== Macaca fascicularis 40S ribosomal protein S27 (A0A2K5U4U7) ==

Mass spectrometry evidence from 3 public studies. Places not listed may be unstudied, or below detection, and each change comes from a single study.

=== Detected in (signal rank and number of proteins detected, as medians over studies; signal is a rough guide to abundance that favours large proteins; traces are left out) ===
cerebral cortex | #1300 of 5300 (1 study)
spinal cord | #1700 of 5200 (1 study)
liver | #2600 of 4300 (1 study)

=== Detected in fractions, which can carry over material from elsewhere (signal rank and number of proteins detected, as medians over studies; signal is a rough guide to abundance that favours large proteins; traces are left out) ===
cerebral cortex, synaptosomes | #1300 of 7900 (1 study)